LOC106611176 (Proteasome subunit alpha type-6), Salmo salar

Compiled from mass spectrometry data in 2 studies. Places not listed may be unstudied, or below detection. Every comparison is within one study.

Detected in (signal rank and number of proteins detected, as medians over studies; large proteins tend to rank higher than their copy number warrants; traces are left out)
  pituitary gland: #190 of 9400 (1 study)
  telencephalon: #310 of 9700 (1 study)
  optic tectum: #430 of 9400 (1 study)
  cerebellum: #430 of 9300 (1 study)
  medulla oblongata: #450 of 9100 (1 study)
  skin mucus: #340 of 860 (1 study)